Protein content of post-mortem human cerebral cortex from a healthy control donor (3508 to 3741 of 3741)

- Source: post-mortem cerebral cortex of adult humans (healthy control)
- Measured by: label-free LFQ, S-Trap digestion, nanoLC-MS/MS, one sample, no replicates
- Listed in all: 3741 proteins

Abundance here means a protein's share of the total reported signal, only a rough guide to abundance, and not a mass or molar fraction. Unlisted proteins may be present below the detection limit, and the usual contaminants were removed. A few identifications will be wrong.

| Gene name | Accession | Protein | Share (ppm) |
| --- | --- | --- | --- |
| HCCS | P53701 | Holocytochrome c-type synthase | 3.2 |
| TMCC2 | O75069 | Transmembrane and coiled-coil domains protein 2 | 3.2 |
| PDPR | Q8NCN5 | Pyruvate dehydrogenase phosphatase regulatory subunit, mitochondrial | 3.2 |
| NHLRC2 | Q8NBF2 | NHL repeat-containing protein 2 | 3.2 |
| CACNB1 | Q02641 | Voltage-dependent L-type calcium channel subunit beta-1 | 3.2 |
| LEMD3 | Q9Y2U8 | Inner nuclear membrane protein Man1 | 3.2 |
| UBTD2/UBTD1 | Q8WUN7 | Ubiquitin domain-containing protein 2 | 3.2 |
| ITIH2 | P19823 | Inter-alpha-trypsin inhibitor heavy chain H2 | 3.2 |
| C1QB | P02746 | Complement C1q subcomponent subunit B | 3.2 |
| NUDT16 | Q96DE0 | U8 snoRNA-decapping enzyme | 3.2 |
| PCSK1 | P29120 | Neuroendocrine convertase 1 | 3.2 |
| IQSEC3 | Q9UPP2 | IQ motif and SEC7 domain-containing protein 3 | 3.2 |
| TCEAL4 | Q96EI5 | Transcription elongation factor A protein-like 4 | 3.2 |
| MEMO1 | Q9Y316 | Protein MEMO1 | 3.2 |
| EIF2B1 | Q14232 | Translation initiation factor eIF2B subunit alpha | 3.1 |
| VPS13D | Q5THJ4 | Intermembrane lipid transfer protein VPS13D | 3.1 |
| SPCS2 | Q15005 | Signal peptidase complex subunit 2 | 3.1 |
| ARHGAP23 | Q9P227 | Rho GTPase-activating protein 23 | 3.1 |
| GLS2 | Q9UI32 | Glutaminase liver isoform, mitochondrial | 3.1 |
| WDR5 | P61964 | WD repeat-containing protein 5 | 3.1 |
| CCDC51 | Q96ER9 | Mitochondrial potassium channel | 3.1 |
| CNNM2 | Q9H8M5 | Metal transporter CNNM2 | 3.1 |
| HLCS | P50747 | Biotin--protein ligase | 3.1 |
| ECPAS | Q5VYK3 | Proteasome adapter and scaffold protein ECM29 | 3.1 |
| NRDC | O43847 | Nardilysin | 3.1 |
| DHODH | Q02127 | Dihydroorotate dehydrogenase (quinone), mitochondrial | 3.1 |
| VAC14 | Q08AM6 | Protein VAC14 homolog | 3 |
| CTTNBP2 | Q8WZ74 | Cortactin-binding protein 2 | 3 |
| BABAM1 | Q9NWV8 | BRISC and BRCA1-A complex member 1 | 3 |
| PRELP | P51888 | Prolargin | 3 |
| ADGRB2 | O60241 | Adhesion G protein-coupled receptor B2 | 3 |
| BST2 | Q10589 | Bone marrow stromal antigen 2 | 2.9 |
| LSM4 | Q9Y4Z0 | U6 snRNA-associated Sm-like protein LSm4 | 2.9 |
| RCAN1 | P53805 | Calcipressin-1 | 2.9 |
| IDE | P14735 | Insulin-degrading enzyme | 2.9 |
| CYBRD1 | Q53TN4 | Plasma membrane ascorbate-dependent reductase CYBRD1 | 2.9 |
| SLC39A7 | Q92504 | Zinc transporter SLC39A7 | 2.9 |
| NTPCR | Q9BSD7 | Cancer-related nucleoside-triphosphatase | 2.9 |
| ISG15 | P05161 | Ubiquitin-like protein ISG15 | 2.9 |
| PKIA | P61925 | cAMP-dependent protein kinase inhibitor alpha | 2.9 |
| SLC15A2 | Q16348 | Solute carrier family 15 member 2 | 2.9 |
| POLR2H | P52434 | DNA-directed RNA polymerases I, II, and III subunit RPABC3 | 2.8 |
| CNN1 | P51911 | Calponin-1 | 2.8 |
| RPRD1A | Q96P16 | Regulation of nuclear pre-mRNA domain-containing protein 1A | 2.8 |
| ADPGK | Q9BRR6 | ADP-dependent glucokinase | 2.8 |
| SPHKAP | Q2M3C7 | A-kinase anchor protein SPHKAP | 2.8 |
| TTC38 | Q5R3I4 | Tetratricopeptide repeat protein 38 | 2.8 |
| SHMT1 | P34896 | Serine hydroxymethyltransferase, cytosolic | 2.8 |
| RBKS | Q9H477 | Ribokinase | 2.8 |
| SEPHS1 | P49903 | Selenide, water dikinase 1 | 2.8 |
| LIMK1 | P53667 | LIM domain kinase 1 | 2.8 |
| FRY | Q5TBA9 | Protein furry homolog | 2.8 |
| RBSN | Q9H1K0 | Rabenosyn-5 | 2.7 |
| SAMD14 | Q8IZD0 | Sterile alpha motif domain-containing protein 14 | 2.7 |
| MRPL20 | Q9BYC9 | Large ribosomal subunit protein bL20m | 2.7 |
| LUC7L3 | O95232 | Luc7-like protein 3 | 2.7 |
| UPF2 | Q9HAU5 | Regulator of nonsense transcripts 2 | 2.7 |
| TNKS1BP1 | Q9C0C2 | 182 kDa tankyrase-1-binding protein | 2.7 |
| IDS | P22304 | Iduronate 2-sulfatase | 2.7 |
| LTF | P02788 | Lactotransferrin | 2.7 |
| PCDH10 | Q9P2E7 | Protocadherin-10 | 2.7 |
| PBLD | P30039 | Phenazine biosynthesis-like domain-containing protein | 2.7 |
| PRPF6 | O94906 | Pre-mRNA-processing factor 6 | 2.6 |
| TRAPPC12 | Q8WVT3 | Trafficking protein particle complex subunit 12 | 2.6 |
| RAB37 | Q96AX2 | Ras-related protein Rab-37 | 2.6 |
| CTH | P32929 | Cystathionine gamma-lyase | 2.6 |
| PELO | Q9BRX2 | Protein pelota homolog | 2.6 |
| ACAP2 | Q15057 | Arf-GAP with coiled-coil, ANK repeat and PH domain-containing protein 2 | 2.6 |
| CDC42EP4 | Q9H3Q1 | Cdc42 effector protein 4 | 2.6 |
| CHERP | Q8IWX8 | Calcium homeostasis endoplasmic reticulum protein | 2.6 |
| TNS3 | Q68CZ2 | Tensin-3 | 2.6 |
| SF3A2 | Q15428 | Splicing factor 3A subunit 2 | 2.5 |
| QTRT1 | Q9BXR0 | Queuine tRNA-ribosyltransferase catalytic subunit 1 | 2.5 |
| ECM1 | Q16610 | Extracellular matrix protein 1 | 2.5 |
| UBE4A | Q14139 | Ubiquitin conjugation factor E4 A | 2.5 |
| ARIH2 | O95376 | E3 ubiquitin-protein ligase ARIH2 | 2.5 |
| SCLY | Q96I15 | Selenocysteine lyase | 2.5 |
| GPT | P24298 | Alanine aminotransferase 1 | 2.5 |
| CPNE7 | Q9UBL6 | Copine-7 | 2.5 |
| SQOR | Q9Y6N5 | Sulfide:quinone oxidoreductase, mitochondrial | 2.5 |
| JMJD7 | P0C870 | Bifunctional peptidase and (3S)-lysyl hydroxylase JMJD7 | 2.5 |
| INSR | P06213 | Insulin receptor | 2.5 |
| MTFR1L | Q9H019 | Mitochondrial fission regulator 1-like | 2.5 |
| ATP8A2 | Q9NTI2 | Phospholipid-transporting ATPase IB | 2.5 |
| TERF2 | Q15554 | Telomeric repeat-binding factor 2 | 2.5 |
| COL18A1 | P39060 | Collagen alpha-1(XVIII) chain | 2.5 |
| DGKQ | P52824 | Diacylglycerol kinase theta | 2.4 |
| RTF1 | Q92541 | RNA polymerase-associated protein RTF1 homolog | 2.4 |
| GRK6/GRK4/GRK5 | P43250 | G protein-coupled receptor kinase 6 | 2.4 |
| ITGA6 | P23229 | Integrin alpha-6 | 2.4 |
| RGPD3/RGPD4/RGPD5/… | A6NKT7 | RanBP2-like and GRIP domain-containing protein 3 | 2.4 |
| EXOC6B | Q9Y2D4 | Exocyst complex component 6B | 2.4 |
| GRAMD4 | Q6IC98 | GRAM domain-containing protein 4 | 2.4 |
| CYGB | Q8WWM9 | Cytoglobin | 2.4 |
| PLGRKT | Q9HBL7 | Plasminogen receptor (KT) | 2.4 |
| NEDD4L | Q96PU5 | E3 ubiquitin-protein ligase NEDD4-like | 2.3 |
| ACBD5 | Q5T8D3 | Acyl-CoA-binding domain-containing protein 5 | 2.3 |
| H1-3 | P16402 | Histone H1.3 | 2.3 |
| MGARP | Q8TDB4 | Protein MGARP | 2.3 |
| BRCC3 | P46736 | Lys-63-specific deubiquitinase BRCC36 | 2.3 |
| USP39 | Q53GS9 | Ubiquitin carboxyl-terminal hydrolase 39 | 2.3 |
| SEC16A | O15027 | Protein transport protein Sec16A | 2.3 |
| TSPAN7 | P41732 | Tetraspanin-7 | 2.3 |
| TCEA1 | P23193 | Transcription elongation factor A protein 1 | 2.2 |
| LMCD1 | Q9NZU5 | LIM and cysteine-rich domains protein 1 | 2.2 |
| IGHV3-74/IGHV3-66/IGHV3-30-3/… | A0A0B4J1X5 | Immunoglobulin heavy variable 3-74 | 2.2 |
| UBA3 | Q8TBC4 | NEDD8-activating enzyme E1 catalytic subunit | 2.2 |
| DEPTOR | Q8TB45 | DEP domain-containing mTOR-interacting protein | 2.2 |
| XKR7 | Q5GH72 | XK-related protein 7 | 2.2 |
| BECN1 | Q14457 | Beclin-1 | 2.2 |
| CAMLG | P49069 | Guided entry of tail-anchored proteins factor CAMLG | 2.2 |
| CHN2 | P52757 | Beta-chimaerin | 2.2 |
| IK | Q13123 | Protein Red | 2.2 |
| ARVCF | O00192 | Splicing regulator ARVCF | 2.1 |
| HDHD2 | Q9H0R4 | Haloacid dehalogenase-like hydrolase domain-containing protein 2 | 2.1 |
| FKBP5 | Q13451 | Peptidyl-prolyl cis-trans isomerase FKBP5 | 2.1 |
| POLR2G | P62487 | DNA-directed RNA polymerase II subunit RPB7 | 2.1 |
| ADCY8 | P40145 | Adenylate cyclase type 8 | 2.1 |
| ATL2 | Q8NHH9 | Atlastin-2 | 2.1 |
| MB | P02144 | Myoglobin | 2.1 |
| SLC16A2 | P36021 | Monocarboxylate transporter 8 | 2.1 |
| GOLGB1 | Q14789 | Golgin subfamily B member 1 | 2.1 |
| ELP2 | Q6IA86 | Elongator complex protein 2 | 2.1 |
| NIBAN2 | Q96TA1 | Protein Niban 2 | 2 |
| HARS2 | P49590 | Histidine--tRNA ligase, mitochondrial | 2 |
| WARS2 | Q9UGM6 | Tryptophan--tRNA ligase, mitochondrial | 2 |
| APIP | Q96GX9 | Methylthioribulose-1-phosphate dehydratase | 2 |
| TSPAN5 | P62079 | Tetraspanin-5 | 2 |
| PLIN4 | Q96Q06 | Perilipin-4 | 1.9 |
| FMR1 | Q06787 | Fragile X messenger ribonucleoprotein 1 | 1.9 |
| DTYMK | P23919 | Thymidylate kinase | 1.9 |
| FERRY3 | Q9NQ89 | Ferry endosomal RAB5 effector complex subunit 3 | 1.9 |
| UBE2R2 | Q712K3 | Ubiquitin-conjugating enzyme E2 R2 | 1.9 |
| FASTKD5 | Q7L8L6 | FAST kinase domain-containing protein 5, mitochondrial | 1.9 |
| RTN4R | Q9BZR6 | Reticulon-4 receptor | 1.9 |
| BLTP1 | Q2LD37 | Bridge-like lipid transfer protein family member 1 | 1.9 |
| UAP1L1 | Q3KQV9 | UDP-N-acetylhexosamine pyrophosphorylase-like protein 1 | 1.8 |
| WASH6P/WASH3P/WASH2P/… | Q9NQA3 | WAS protein family homolog 6 | 1.8 |
| SERPINC1 | P01008 | Antithrombin-III | 1.8 |
| RUFY1 | Q96T51 | RUN and FYVE domain-containing protein 1 | 1.8 |
| EHBP1 | Q8NDI1 | EH domain-binding protein 1 | 1.8 |
| PHIP | Q8WWQ0 | PH-interacting protein | 1.8 |
| VPS41 | P49754 | Vacuolar protein sorting-associated protein 41 homolog | 1.8 |
| DGKH/DGKD | Q86XP1 | Diacylglycerol kinase eta | 1.8 |
| PPIP5K1 | Q6PFW1 | Inositol hexakisphosphate and diphosphoinositol-pentakisphosphate kinase 1 | 1.8 |
| CA7 | P43166 | Carbonic anhydrase 7 | 1.7 |
| TMEM132B | Q14DG7 | Transmembrane protein 132B | 1.7 |
| TCOF1 | Q13428 | Treacle protein | 1.7 |
| BEGAIN | Q9BUH8 | Brain-enriched guanylate kinase-associated protein | 1.7 |
| EIF4EBP2 | Q13542 | Eukaryotic translation initiation factor 4E-binding protein 2 | 1.7 |
| NAGA | P17050 | Alpha-N-acetylgalactosaminidase | 1.6 |
| JUP | P14923 | Junction plakoglobin | 1.6 |
| WTAP | Q15007 | Pre-mRNA-splicing regulator WTAP | 1.6 |
| PLXDC2 | Q6UX71 | Plexin domain-containing protein 2 | 1.6 |
| IFIT2 | P09913 | Interferon-induced protein with tetratricopeptide repeats 2 | 1.6 |
| KCMF1 | Q9P0J7 | E3 ubiquitin-protein ligase KCMF1 | 1.6 |
| ERBIN | Q96RT1 | Erbin | 1.6 |
| SGPP1 | Q9BX95 | Sphingosine-1-phosphate phosphatase 1 | 1.6 |
| IPO9 | Q96P70 | Importin-9 | 1.6 |
| ALDH1A3 | P47895 | Retinaldehyde dehydrogenase 3 | 1.6 |
| KIF3C | O14782 | Kinesin-like protein KIF3C | 1.6 |
| CPVL | Q9H3G5 | Probable serine carboxypeptidase CPVL | 1.5 |
| FOLR2/FOLR3 | P14207 | Folate receptor beta | 1.5 |
| MAGI3 | Q5TCQ9 | Membrane-associated guanylate kinase, WW and PDZ domain-containing protein 3 | 1.5 |
| SEC23B | Q15437 | Protein transport protein Sec23B | 1.5 |
| SSH3 | Q8TE77 | Protein phosphatase Slingshot homolog 3 | 1.5 |
| PHF6 | Q8IWS0 | PHD finger protein 6 | 1.5 |
| TMEM201 | Q5SNT2 | Transmembrane protein 201 | 1.5 |
| SON | P18583 | Protein SON | 1.4 |
| SUPT16H | Q9Y5B9 | FACT complex subunit SPT16 | 1.4 |
| VPS36 | Q86VN1 | Vacuolar protein-sorting-associated protein 36 | 1.4 |
| COG7 | P83436 | Conserved oligomeric Golgi complex subunit 7 | 1.4 |
| VASP | P50552 | Vasodilator-stimulated phosphoprotein | 1.4 |
| RELL2 | Q8NC24 | RELT-like protein 2 | 1.3 |
| MRPS2 | Q9Y399 | Small ribosomal subunit protein uS2m | 1.3 |
| PRKAG2 | Q9UGJ0 | 5'-AMP-activated protein kinase subunit gamma-2 | 1.3 |
| TMEM132E | Q6IEE7 | Transmembrane protein 132E | 1.3 |
| FOLH1/FOLH1B | Q04609 | Glutamate carboxypeptidase 2 | 1.3 |
| PSMB8 | P28062 | Proteasome subunit beta type-8 | 1.3 |
| ADAM17 | P78536 | Disintegrin and metalloproteinase domain-containing protein 17 | 1.3 |
| DMXL1 | Q9Y485 | DmX-like protein 1 | 1.3 |
| HMGN1 | P05114 | Non-histone chromosomal protein HMG-14 | 1.3 |
| GDPGP1 | Q6ZNW5 | GDP-D-glucose phosphorylase 1 | 1.3 |
| GUSB | P08236 | Beta-glucuronidase | 1.2 |
| EMILIN1 | Q9Y6C2 | EMILIN-1 | 1.2 |
| INPP1 | P49441 | Inositol polyphosphate 1-phosphatase | 1.2 |
| SLTM | Q9NWH9 | SAFB-like transcription modulator | 1.1 |
| MTCL1 | Q9Y4B5 | Microtubule cross-linking factor 1 | 1.1 |
| TAPBP | O15533 | Tapasin | 1.1 |
| PHLDA3 | Q9Y5J5 | Pleckstrin homology-like domain family A member 3 | 1.1 |
| TENM4 | Q6N022 | Teneurin-4 | 1.1 |
| POLR2C | P19387 | DNA-directed RNA polymerase II subunit RPB3 | 1.1 |
| CLIC1 | O00299 | Chloride intracellular channel protein 1 | 1.1 |
| SYT11 | Q9BT88 | Synaptotagmin-11 | 1.1 |
| SLC20A2 | Q08357 | Sodium-dependent phosphate transporter 2 | 1 |
| APC | P25054 | Adenomatous polyposis coli protein | 1 |
| PEG10 | Q86TG7 | Retrotransposon-derived protein PEG10 | 1 |
| SMCR8 | Q8TEV9 | Guanine nucleotide exchange protein SMCR8 | 0.99 |
| MYRIP | Q8NFW9 | Rab effector MyRIP | 0.98 |
| ZC3H11B/ZC3H11A | A0A1B0GTU1 | Zinc finger CCCH domain-containing protein 11B | 0.98 |
| HLA-C | P10321 | HLA class I histocompatibility antigen, C alpha chain | 0.96 |
| WASHC2A | Q641Q2 | WASH complex subunit 2A | 0.94 |
| DDX18 | Q9NVP1 | ATP-dependent RNA helicase DDX18 | 0.9 |
| DPP9 | Q86TI2 | Dipeptidyl peptidase 9 | 0.9 |
| UBE2E3 | Q969T4 | Ubiquitin-conjugating enzyme E2 E3 | 0.89 |
| GOLGA2 | Q08379 | Golgin subfamily A member 2 | 0.86 |
| PRKN | O60260 | E3 ubiquitin-protein ligase parkin | 0.85 |
| MTHFD1L | Q6UB35 | Monofunctional C1-tetrahydrofolate synthase, mitochondrial | 0.84 |
| RALYL | Q86SE5 | RNA-binding Raly-like protein | 0.8 |
| SLC16A7 | O60669 | Monocarboxylate transporter 2 | 0.79 |
| GCN1 | Q92616 | Stalled ribosome sensor GCN1 | 0.78 |
| LMAN2L | Q9H0V9 | VIP36-like protein | 0.76 |
| PLCB3 | Q01970 | 1-phosphatidylinositol 4,5-bisphosphate phosphodiesterase beta-3 | 0.73 |
| SYNPO2 | Q9UMS6 | Synaptopodin-2 | 0.71 |
| TNIK | Q9UKE5 | TRAF2 and NCK-interacting protein kinase | 0.71 |
| CFH | P08603 | Complement factor H | 0.71 |
| DOCK1 | Q14185 | Dedicator of cytokinesis protein 1 | 0.7 |
| ABCA2 | Q9BZC7 | ATP-binding cassette sub-family A member 2 | 0.65 |
| IMPACT | Q9P2X3 | Protein IMPACT | 0.64 |
| GIGYF2 | Q6Y7W6 | GRB10-interacting GYF protein 2 | 0.54 |
| TP53I11 | O14683 | Tumor protein p53-inducible protein 11 | 0.54 |
| CYP4X1 | Q8N118 | Cytochrome P450 4X1 | 0.53 |
| FBXL20 | Q96IG2 | F-box/LRR-repeat protein 20 | 0.51 |
| RAB5A | P20339 | Ras-related protein Rab-5A | 0.49 |
| ATRN | O75882 | Attractin | 0.48 |
| ZNF326 | Q5BKZ1 | DBIRD complex subunit ZNF326 | 0.47 |
| IP6K1 | Q92551 | Inositol hexakisphosphate kinase 1 | 0.34 |
| ARPP21 | Q9UBL0 | cAMP-regulated phosphoprotein 21 | 0.32 |
| MT1E | P04732 | Metallothionein-1E | 0.31 |
| PCBP3 | P57721 | Poly(rC)-binding protein 3 | 0.29 |
| GAB1 | Q13480 | GRB2-associated-binding protein 1 | 0.19 |
| TUB | P50607 | Tubby protein homolog | 0.16 |
| TBC1D22A | Q8WUA7 | TBC1 domain family member 22A | 0.15 |
| IGLL5/IGLC1 | B9A064 | Immunoglobulin lambda-like polypeptide 5 | 0.12 |